# CTHT_0022330 (Hyaluronan/mRNA-binding protein domain-containing protein) in Chaetomium thermophilum

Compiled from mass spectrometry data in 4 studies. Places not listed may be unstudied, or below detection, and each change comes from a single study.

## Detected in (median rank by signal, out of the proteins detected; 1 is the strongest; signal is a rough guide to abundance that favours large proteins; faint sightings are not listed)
• cultured cells: rank 68 of 5000 (1 study)
• mycelium: rank 340 of 3700 (1 study)

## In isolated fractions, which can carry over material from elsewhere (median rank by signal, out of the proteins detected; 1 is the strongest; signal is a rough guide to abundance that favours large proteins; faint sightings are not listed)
• cultured cells, high-molecular-weight SEC fractions: rank 140 of 3000 (1 study)

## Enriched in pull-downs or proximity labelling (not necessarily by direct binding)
• anti-FLAG pull-downs from Chaetomium thermophilum membranes; SND3-TwinStrep/CCDC47-FLAG pull-down vs wild-type control pull-down: 2.2-fold (n=4)
• ribosome-pellet fraction of anti-FLAG pull-downs from Chaetomium thermophilum membranes; SND3-TwinStrep/CCDC47-FLAG pull-down vs wild-type control pull-down, both in the ribosome-pellet fraction: 2-fold (n=4)